== Emiliania huxleyi EMIHUDRAFT_225692 (glutamate synthase (ferredoxin)) ==

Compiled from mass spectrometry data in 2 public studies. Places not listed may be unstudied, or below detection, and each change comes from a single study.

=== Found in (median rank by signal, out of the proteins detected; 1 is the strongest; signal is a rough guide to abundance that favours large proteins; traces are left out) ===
- cultured cells  rank 530 of 2300 (2 studies, 170 to 890)

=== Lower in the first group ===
- 100 nM HHQ vs DMSO control [Emiliania huxleyi cultures]: 1.8× (n=4)
- 100 ng/ml HHQ vs DMSO vehicle control [axenic Emiliania huxleyi CCMP2090 cultures]: 1.5× (n=4)